# Transcription antitermination protein NusB (nusB) in Akkermansia muciniphila [B2UNF0]

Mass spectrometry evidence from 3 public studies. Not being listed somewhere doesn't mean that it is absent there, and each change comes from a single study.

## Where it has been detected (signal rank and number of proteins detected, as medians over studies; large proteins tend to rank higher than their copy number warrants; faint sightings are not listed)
cultured cells  #570 of 1400 (2 studies, 450 to 700)

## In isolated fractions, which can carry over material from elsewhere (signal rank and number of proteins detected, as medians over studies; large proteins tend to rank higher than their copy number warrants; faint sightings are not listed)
cultured cells, extracellular vesicles  #93 of 1200 (1 study)

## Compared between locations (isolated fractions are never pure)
secreted fractions of Akkermansia muciniphila culture medium; extracellular vesicles vs EV-free supernatant: 7.3-fold higher (n=3)